# VC_1896 Lipoprotein in Vibrio cholerae [Q9KQV2]

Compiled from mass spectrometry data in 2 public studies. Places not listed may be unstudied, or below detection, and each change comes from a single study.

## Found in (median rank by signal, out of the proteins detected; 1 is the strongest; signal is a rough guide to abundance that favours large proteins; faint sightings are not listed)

- cultured cells [rank 1100 of 2200 (1 study)]

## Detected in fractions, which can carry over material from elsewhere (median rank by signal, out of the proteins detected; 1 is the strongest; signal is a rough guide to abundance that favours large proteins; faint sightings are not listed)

- cultured cells, membranes [rank 500 of 1700 (1 study)]

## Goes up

- rpoN knockout vs wild type [Vibrio cholerae cells]: 1.3× (n=4)